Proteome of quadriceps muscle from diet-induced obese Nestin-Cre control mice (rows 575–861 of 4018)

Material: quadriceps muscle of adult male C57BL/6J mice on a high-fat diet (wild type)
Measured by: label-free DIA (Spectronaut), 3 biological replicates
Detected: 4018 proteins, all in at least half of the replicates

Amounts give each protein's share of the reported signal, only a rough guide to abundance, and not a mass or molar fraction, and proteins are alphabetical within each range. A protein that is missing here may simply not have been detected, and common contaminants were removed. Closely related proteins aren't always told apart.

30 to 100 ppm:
Aamdc, Mth938 domain-containing protein [Q8R0P4]
Aarsd1, Alanyl-tRNA editing protein Aarsd1 [Q3THG9]
Abcb7, Iron-sulfur clusters transporter ABCB7, mitochondrial [Q61102]
Abcc9, ATP-binding cassette sub-family C member 9 [P70170]
Abhd12, Lysophosphatidylserine lipase ABHD12 [Q99LR1]
Acot13, Acyl-coenzyme A thioesterase 13 [Q9CQR4]
Acot3, Acyl-coenzyme A thioesterase 3 [Q9QYR7]
Acot9, Acyl-coenzyme A thioesterase 9, mitochondrial [Q9R0X4]
Acyp1, Acylphosphatase-1 [P56376]
Adh5, Alcohol dehydrogenase class-3 [P28474]
Adipoq, Adiponectin [Q60994]
Agpat3, 1-acyl-sn-glycerol-3-phosphate acyltransferase gamma [Q9D517]
Ahnak, PDZ domain-containing protein [E9Q616]
Akap9, Isoform of Q70FJ1, PACT_coil_coil domain-containing protein [E9QQ10]
Akr1a1, Aldo-keto reductase family 1 member A1 [Q9JII6]
Aldh1a1, Aldehyde dehydrogenase 1A1 [P24549]
Amd2/Amd1, S-adenosylmethionine decarboxylase proenzyme 2 [D3Z6H8]
Anxa2, Annexin A2 [P07356]
Apeh, Acylamino-acid-releasing enzyme [Q8R146]
Armt1, Damage-control phosphatase ARMT1 [A6H630]
Art1, GPI-linked NAD(P)(+)--arginine ADP-ribosyltransferase 1 [Q60935]
Asb6, Ankyrin repeat and SOCS box protein 6 [Q91ZU1]
Atl1, Atlastin-1 [Q8BH66]
Atp1b2, Sodium/potassium-transporting ATPase subunit beta-2 [P14231]
Atp5pf, ATP synthase peripheral stalk subunit F6, mitochondrial [P97450]
Atp6v1a, V-type proton ATPase catalytic subunit A [P50516]
Atp6v1f, V-type proton ATPase subunit F [Q9D1K2]
Auh, Methylglutaconyl-CoA hydratase, mitochondrial [Q9JLZ3]
Banf1, Barrier-to-autointegration factor [O54962]
Bcap29, B-cell receptor-associated protein 29 [Q61334]
Blvra, Biliverdin reductase A [Q9CY64]
Bola1, BolA-like protein 1 [Q9D8S9]
Bola2, BolA-like protein 2 [Q8BGS2]
Bphl, Serine hydrolase BPHL [Q8R164]
Bsg, Basigin [P18572]
Btf3, Transcription factor BTF3 [Q64152]
Cab39, Calcium-binding protein 39 [Q06138]
Cacng6, Voltage-dependent calcium channel gamma-6 subunit [Q8VHW3]
Calr, Calreticulin [P14211]
Calu, Calumenin [O35887]
Canx, Calnexin [P35564]
Capn1, Calpain-1 catalytic subunit [O35350]
Capn2, Calpain-2 catalytic subunit [O08529]
Capzb, F-actin-capping protein subunit beta [P47757]
Cav1, Caveolin-1 [P49817]
Cav2, Caveolin-2 [Q9WVC3]
Cbr1, Carbonyl reductase [NADPH] 1 [P48758]
Ccdc28a, Isoform of Q8CEI3, Coiled-coil domain-containing 28A [Q3UFK1]
Ccdc85a, Coiled-coil domain-containing protein 85A [Q5SP85]
Cct2, T-complex protein 1 subunit beta [P80314]
Cct4, T-complex protein 1 subunit delta [P80315]
Cdc42, Cell division control protein 42 homolog [P60766]
Cdh13, Cadherin-13 [Q9WTR5]
Cilp2, Cartilage intermediate layer protein 2 [D3Z7H8]
Clcc1, Chloride channel CLIC-like protein 1 [Q99LI2]
Cnn1, Calponin-1 [Q08091]
Cnpy2, Protein canopy homolog 2 [Q9QXT0]
Cobl, Protein cordon-bleu [Q5NBX1]
Col12a1, Collagen alpha-1(XII) chain [Q60847]
Col15a1, Collagen alpha-1(XV) chain [O35206]
Col18a1, Collagen alpha-1(XVIII) chain [P39061]
Col5a2, Collagen alpha-2(V) chain [Q3U962]
Coq5, 2-methoxy-6-polyprenyl-1,4-benzoquinol methylase, mitochondrial [Q9CXI0]
Cpq, Carboxypeptidase Q [Q9WVJ3]
Crkl, Crk-like protein [P47941]
Ctps1, CTP synthase 1 [P70698]
Ctsb, Cathepsin B [P10605]
Cul2, Cullin-2 [Q9D4H8]
Cul3, Cullin-3 [Q9JLV5]
Dag1, Dystroglycan 1 [Q62165]
Dcakd, Dephospho-CoA kinase domain-containing protein [Q8BHC4]
Dctn2, Dynactin subunit 2 [Q99KJ8]
Ddah1, N(G),N(G)-dimethylarginine dimethylaminohydrolase 1 [Q9CWS0]
Ddb1, DNA damage-binding protein 1 [Q3U1J4]
Ddx1, ATP-dependent RNA helicase DDX1 [Q91VR5]
Ddx3x, ATP-dependent RNA helicase DDX3X [Q62167]
Derl1, Derlin-1 [Q99J56]
Dlat, Dihydrolipoyllysine-residue acetyltransferase component of pyruvate dehydrogenase complex, mitochondrial [Q8BMF4]
Dpt, Dermatopontin [Q9QZZ6]
Dpysl2, Dihydropyrimidinase-related protein 2 [O08553]
Dusp29, Dual specificity phosphatase 29 [Q8BK84]
Ech1, Delta(3,5)-Delta(2,4)-dienoyl-CoA isomerase, mitochondrial [O35459]
Eci2, Enoyl-CoA delta isomerase 2 [Q9WUR2]
Eef1b, Elongation factor 1-beta [O70251]
Ehbp1l1, Isoform of Q99MS7, EH domain-binding protein 1-like protein 1 [E9QP49]
Eif2s3x, Eukaryotic translation initiation factor 2 subunit 3, X-linked [Q9Z0N1]
Eif4e, Eukaryotic translation initiation factor 4E [P63073]
Eif4g2, Eukaryotic translation initiation factor 4 gamma 2 [Q62448]
Emc9, ER membrane protein complex subunit 9 [Q9DB76]
Eml1, Echinoderm microtubule-associated protein-like 1 [Q05BC3]
Endog, Endonuclease G, mitochondrial [O08600]
Ephx2, Bifunctional epoxide hydrolase 2 [P34914]
Epm2a, Laforin [Q9WUA5]
Esyt1, Extended synaptotagmin-1 [Q3U7R1]
Ethe1, Persulfide dioxygenase ETHE1, mitochondrial [Q9DCM0]
Fabp4, Fatty acid-binding protein, adipocyte [P04117]
Fah, Fumarylacetoacetase [P35505]
Fam210a, Protein FAM210A [Q8BGY7]
Fhod1, FH1/FH2 domain-containing protein 1 [Q6P9Q4]
Fn3k, Fructosamine-3-kinase [Q9ER35]
Ftl1, Ferritin light chain 1 [P29391]
G3bp1, Ras GTPase-activating protein-binding protein 1 [P97855]
Gars1, Glycine--tRNA ligase [Q9CZD3]
Gbe1, 1,4-alpha-glucan-branching enzyme [Q9D6Y9]
Gc, Vitamin D-binding protein [P21614]
Gde1, Glycerophosphodiester phosphodiesterase 1 [Q9JL56]
Gdi2, Rab GDP dissociation inhibitor beta [Q61598]
Gfer, FAD-linked sulfhydryl oxidase ALR [P56213]
Gja1, Gap junction alpha-1 protein [P23242]
Glod4, Glyoxalase domain-containing protein 4 [Q9CPV4]
Gm20441, Gm20441 readthrough, Predicted gene 20441 [G3UYJ7]
Gm49804, Gm49804 readthrough, Nudix hydrolase domain-containing protein [A0A3B2W864]
Gnb2, Guanine nucleotide-binding protein G(I)/G(S)/G(T) subunit beta-2 [P62880]
Gpx1, Glutathione peroxidase 1 [P11352]
Gpx3, Glutathione peroxidase 3 [P46412]
Grhpr, Glyoxylate reductase/hydroxypyruvate reductase [Q91Z53]
Gsn, Gelsolin [P13020]
Gsta4, Glutathione S-transferase A4 [P24472]
Gys2, Glycogen [starch] synthase, liver [Q8VCB3]
Haao, 3-hydroxyanthranilate 3,4-dioxygenase [Q78JT3]
Hars1, Histidine--tRNA ligase, cytoplasmic [Q61035]
Hdhd5, Haloacid dehalogenase-like hydrolase domain-containing 5 [Q91WM2]
Hint3, Adenosine 5'-monophosphoramidase HINT3 [Q9CPS6]
Hmgb1, High mobility group protein B1 [P63158]
Hmox2, Heme oxygenase 2 [O70252]
Hnrnpa2b1, Heterogeneous nuclear ribonucleoproteins A2/B1 [O88569]
Hnrnpab, Heterogeneous nuclear ribonucleoprotein A/B [Q99020]
Hsd17b8, (3R)-3-hydroxyacyl-CoA dehydrogenase [P50171]
Hsdl2, Hydroxysteroid dehydrogenase-like protein 2 [Q2TPA8]
Hspa1b/Hspa1a, Heat shock 70 kDa protein 1B [P17879]
Hspb7, Heat shock protein beta-7 [P35385]
Idh1, Isocitrate dehydrogenase [NADP] cytoplasmic [O88844]
Ipo5, Importin-5 [Q8BKC5]
Isyna1, Inositol-3-phosphate synthase 1 [Q9JHU9]
Itga7, Integrin alpha-7 [Q61738]
Ivd, Isovaleryl-CoA dehydrogenase, mitochondrial [Q9JHI5]
Jph1, Junctophilin-1 [Q9ET80]
Kera, Keratocan [O35367]
Klhl40, Kelch-like protein 40 [Q9D783]
Klhl41, Kelch-like protein 41 [A2AUC9]
Kpna4, Importin subunit alpha-3 [O35343]
Lactb2, Endoribonuclease LACTB2 [Q99KR3]
Lamb2, Laminin subunit beta-2 [Q61292]
Lancl1, Glutathione S-transferase LANCL1 [O89112]
Lap3, Cytosol aminopeptidase [Q9CPY7]
Lgalsl, Galectin-related protein [Q8VED9]
Lman1, Protein ERGIC-53 [Q9D0F3]
Macroh2a1, Core histone macro-H2A.1 [Q9QZQ8]
Manf, Mesencephalic astrocyte-derived neurotrophic factor [Q9CXI5]
Mars1, Methionine--tRNA ligase, cytoplasmic [Q68FL6]
Mat2a, S-adenosylmethionine synthase isoform type-2 [Q3THS6]
Mbnl1, Muscleblind-like protein 1 [Q9JKP5]
Mbp, Myelin basic protein [P04370]
Mccc2, Methylcrotonoyl-CoA carboxylase beta chain, mitochondrial [Q3ULD5]
Metap1, Methionine aminopeptidase 1 [Q8BP48]
Mgll, Monoglyceride lipase [O35678]
Mix23, Protein MIX23 [Q8R3Q6]
Mlycd, Malonyl-CoA decarboxylase, mitochondrial [Q99J39]
Mmgt1, ER membrane protein complex subunit 5 [Q8K273]
Mospd1, Motile sperm domain-containing protein 1 [Q8VEL0]
Mpi, Mannose-6-phosphate isomerase [Q924M7]
Mrpl37, Large ribosomal subunit protein mL37 [Q921S7]
Mrpl47, Large ribosomal subunit protein uL29m [Q8K2Y7]
Msrb3, Methionine-R-sulfoxide reductase B3, mitochondrial [Q8BU85]
Mtnd4, NADH-ubiquinone oxidoreductase chain 4 [P03911]
Mtnd5, NADH-ubiquinone oxidoreductase chain 5 [P03921]
Mtx2, Metaxin-2 [O88441]
Mug1, Murinoglobulin-1 [P28665]
Mybpc2, Myosin-binding protein C, fast-type [Q5XKE0]
Mybph, Myosin-binding protein H [P70402]
Myh10, Isoform of Q61879, Myosin-10 [Q5SV64]
Myom1, Myomesin-1 [Q62234]
Myom3, Myomesin-3 [A2ABU4]
Ndufb3, NADH dehydrogenase [ubiquinone] 1 beta subcomplex subunit 3 [Q9CQZ6]
Ndufc2, NADH dehydrogenase [ubiquinone] 1 subunit C2 [Q9CQ54]
Nedd4, E3 ubiquitin-protein ligase NEDD4 [P46935]
Nit1, Deaminated glutathione amidase [Q8VDK1]
Nlrx1, NLR family member X1 [Q3TL44]
Nmnat3, Nicotinamide/nicotinic acid mononucleotide adenylyltransferase 3 [Q99JR6]
Nomo1, BOS complex subunit NOMO1 [Q6GQT9]
Nsfl1c, NSFL1 cofactor p47 [Q9CZ44]
Nt5c3a, Cytosolic 5'-nucleotidase 3A [Q9D020]
Ociad2, OCIA domain-containing protein 2 [Q9D8W7]
Oxct1, Succinyl-CoA:3-ketoacid coenzyme A transferase 1, mitochondrial [Q9D0K2]
Pcbp1, Poly(rC)-binding protein 1 [P60335]
Pcbp2, Poly(rC)-binding protein 2 [Q61990]
Pclo, Protein piccolo [Q9QYX7]
Pcmt1, Protein-L-isoaspartate(D-aspartate) O-methyltransferase [P23506]
Pdia3, Protein disulfide-isomerase A3 [P27773]
Pdk2, [Pyruvate dehydrogenase (acetyl-transferring)] kinase isozyme 2, mitochondrial [Q9JK42]
Pdk4, [Pyruvate dehydrogenase (acetyl-transferring)] kinase isozyme 4, mitochondrial [O70571]
Pfn2, Profilin-2 [Q9JJV2]
Phb1, Prohibitin 1 [P67778]
Plpbp, Pyridoxal phosphate homeostasis protein [Q9Z2Y8]
Pon3, Serum paraoxonase/lactonase 3 [Q62087]
Por, NADPH--cytochrome P450 reductase [P37040]
Ppib, Peptidyl-prolyl cis-trans isomerase B [P24369]
Ppif, Peptidyl-prolyl cis-trans isomerase F, mitochondrial [Q99KR7]
Ppp1r12c, Isoform of Q3UMT1, ANK_REP_REGION domain-containing protein [F6XWD4]
Ppp2r2a, Serine/threonine-protein phosphatase 2A 55 kDa regulatory subunit B alpha isoform [Q6P1F6]
Ppp3cb, Serine/threonine-protein phosphatase 2B catalytic subunit beta isoform [P48453]
Prkar1a, cAMP-dependent protein kinase type I-alpha regulatory subunit [Q9DBC7]
Prxl2b, Prostamide/prostaglandin F synthase [Q9DB60]
Psma5, Proteasome subunit alpha type-5 [Q9Z2U1]
Psmb2, Proteasome subunit beta type-2 [Q9R1P3]
Psmb4, Proteasome subunit beta type-4 [P99026]
Psmc1, 26S proteasome regulatory subunit 4 [P62192]
Psmd14, 26S proteasome non-ATPase regulatory subunit 14 [O35593]
Ptges3, Prostaglandin E synthase 3 [Q9R0Q7]
Pura, Transcriptional activator protein Pur-alpha [P42669]
Pygl, Glycogen phosphorylase, liver form [Q9ET01]
Pzp, Pregnancy zone protein [Q61838]
Qars1, Glutamine--tRNA ligase [Q8BML9]
Rab21, Ras-related protein Rab-21 [P35282]
Rab7a, Ras-related protein Rab-7a [P51150]
Rer1, Protein RER1 [Q9CQU3]
Rnh1, Ribonuclease inhibitor [Q91VI7]
Rpl10, Large ribosomal subunit protein uL16 [Q6ZWV3]
Rpl12, Large ribosomal subunit protein uL11 [P35979]
Rpl14, Large ribosomal subunit protein eL14 [Q9CR57]
Rpl18, Large ribosomal subunit protein eL18 [P35980]
Rpl22, Large ribosomal subunit protein eL22 [P67984]
Rpl23, Large ribosomal subunit protein uL14 [P62830]
Rpl23a, Large ribosomal subunit protein uL23 [P62751]
Rpl27, Large ribosomal subunit protein eL27 [P61358]
Rpl34, Large ribosomal subunit protein eL34 [Q9D1R9]
Rpl36, Large ribosomal subunit protein eL36 [P47964]
Rpl3l, Large ribosomal subunit protein uL3-like [E9PWZ3]
Rpl6, Large ribosomal subunit protein eL6 [P47911]
Rpl7, Large ribosomal subunit protein uL30 [P14148]
Rpl9, Large ribosomal subunit protein uL6 [P51410]
Rplp0, Large ribosomal subunit protein uL10 [P14869]
Rplp2, Large ribosomal subunit protein P2 [P99027]
Rps13, Small ribosomal subunit protein uS15 [P62301]
Rps19, Small ribosomal subunit protein eS19 [Q9CZX8]
Rps21, Small ribosomal subunit protein eS21 [Q9CQR2]
Rps6, Small ribosomal subunit protein eS6 [P62754]
Rpsa, Small ribosomal subunit protein uS2 [P14206]
Rtn4ip1, NAD(P)H oxidoreductase RTN4IP1, mitochondrial [Q924D0]
S100a10, Protein S100-A10 [P08207]
Scrn3, Secernin-3 [Q3TMH2]
Selenot, Thioredoxin reductase-like selenoprotein T [P62342]
Serbp1, SERPINE1 mRNA-binding protein 1 [Q9CY58]
Serpina1d, Alpha-1-antitrypsin 1-4 [Q00897]
Serpina3k, Isoform of P07759, Serine protease inhibitor A3K [A0A0R4J0I1]
Sgcb, Beta-sarcoglycan [P82349]
Sh3glb2, Endophilin-B2 [Q8R3V5]
Sirt2, NAD-dependent protein deacetylase sirtuin-2 [Q8VDQ8]
Slc27a1, Long-chain fatty acid transport protein 1 [Q60714]
Smoc2, SPARC-related modular calcium-binding protein 2 [Q8CD91]
Sms, Spermine synthase [P97355]
Smtnl2, Smoothelin-like protein 2 [Q8CI12]
Sntb1, Beta-1-syntrophin [Q99L88]
Snx12, Isoform of O70493, PX domain-containing protein [Q3TGS7]
Sqstm1, Sequestosome-1 [Q64337]
Stat5a, Signal transducer and activator of transcription 5A [P42230]
Stbd1, Starch-binding domain-containing protein 1 [Q8C7E7]
Stk38l, Serine/threonine-protein kinase 38-like [Q7TSE6]
Suox, Sulfite oxidase, mitochondrial [Q8R086]
Surf4, Surfeit locus protein 4 [Q64310]
Syne2, Nesprin-2 [Q6ZWQ0]
Synj2bp, Synaptojanin-2-binding protein [Q9D6K5]
Tacc2, Isoform of Q9JJG0, TACC_C domain-containing protein [E9Q8T1]
Taldo1, Transaldolase [Q93092]
Tbc1d4, TBC1 domain family member 4 [Q8BYJ6]
Tcp1, T-complex protein 1 subunit alpha [P11983]
Tgm2, Protein-glutamine gamma-glutamyltransferase 2 [P21981]
Thop1, Thimet oligopeptidase [Q8C1A5]
Tigar, Fructose-2,6-bisphosphatase TIGAR [Q8BZA9]
Tln1, Talin-1 [P26039]
Tmem33, Transmembrane protein 33 [Q9CR67]
Tmem38a, Trimeric intracellular cation channel type A [Q3TMP8]
Tmt1b, Thiol S-methyltransferase TMT1B [Q9DD20]
Tomm70, Mitochondrial import receptor subunit TOM70 [Q9CZW5]
Txnl1, Thioredoxin-like protein 1 [Q8CDN6]
Txnrd2, Isoform of Q9JLT4, Thioredoxin-disulfide reductase [J3QMN4]
Ubac1, Ubiquitin-associated domain-containing protein 1 [Q8VDI7]
Ube3a, Ubiquitin-protein ligase E3A [O08759]
Vim, Vimentin [P20152]
Vps25, Vacuolar protein-sorting-associated protein 25 [Q9CQ80]
Vps29, Vacuolar protein sorting-associated protein 29 [Q9QZ88]
Vwa8, von Willebrand factor A domain-containing protein 8 [Q8CC88]
Ywhaz, 14-3-3 protein zeta/delta [P63101]

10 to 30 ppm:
Acadsb, Short/branched chain specific acyl-CoA dehydrogenase, mitochondrial [Q9DBL1]
Aco1, Cytoplasmic aconitate hydratase [P28271]
Adk, Adenosine kinase [P55264]
Odr4, Protein odr-4 homolog [Q4PJX1]